# panB 3-methyl-2-oxobutanoate hydroxymethyltransferase in Helicobacter pylori [Q9ZM56]

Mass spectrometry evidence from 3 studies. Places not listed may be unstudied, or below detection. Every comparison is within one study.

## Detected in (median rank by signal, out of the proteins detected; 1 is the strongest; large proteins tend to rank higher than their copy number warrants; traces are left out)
- cultured cells	#420 of 1100 (3 studies, 380 to 500)

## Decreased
- trypsin shaving vs no trypsin, 10 min, unfixed cells — shaving supernatant of live Helicobacter pylori strain J99 cells — 2× (n=4)
- trypsin shaving vs no trypsin, 20 min, unfixed cells — shaving supernatant of live Helicobacter pylori strain J99 cells — 1.9× (n=4)
- trypsin shaving vs no trypsin, 30 min, unfixed cells — shaving supernatant of live Helicobacter pylori strain J99 cells — 2.5× (n=4)